UBE4B (UBE4B protein) in Bos taurus

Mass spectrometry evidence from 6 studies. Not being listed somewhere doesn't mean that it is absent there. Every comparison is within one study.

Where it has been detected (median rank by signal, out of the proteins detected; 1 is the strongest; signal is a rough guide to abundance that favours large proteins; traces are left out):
submandibular gland [#1100 of 3100 (1 study)]
kidney [#1600 of 5200 (1 study)]
MDBK cells [#1700 of 3100 (1 study)]
MDBK cells (Bos taurus with Caprine alphaherpesvirus 1) [#1700 of 3100 (1 study)]
granulosa cells [#2300 of 4100 (1 study)]
anterior pituitary [#2300 of 3800 (1 study)]

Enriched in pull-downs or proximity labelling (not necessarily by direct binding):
immunoprecipitates from bovine testis; anti-alpha4s pull-down vs OX8 control antibody pull-down: quantified only in anti-alpha4s (n=4)